Title: CTHT_0057900 Pru domain-containing protein, Chaetomium thermophilum

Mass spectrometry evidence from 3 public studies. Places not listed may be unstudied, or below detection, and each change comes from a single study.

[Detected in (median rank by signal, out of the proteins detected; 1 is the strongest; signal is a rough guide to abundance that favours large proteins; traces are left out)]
  cultured cells  #1100 of 5000 (1 study)
  mycelium  #1000 of 3700 (1 study)

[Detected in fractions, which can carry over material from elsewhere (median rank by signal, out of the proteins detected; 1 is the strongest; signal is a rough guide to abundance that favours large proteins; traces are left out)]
  cultured cells, high-molecular-weight SEC fractions  #210 of 3000 (1 study)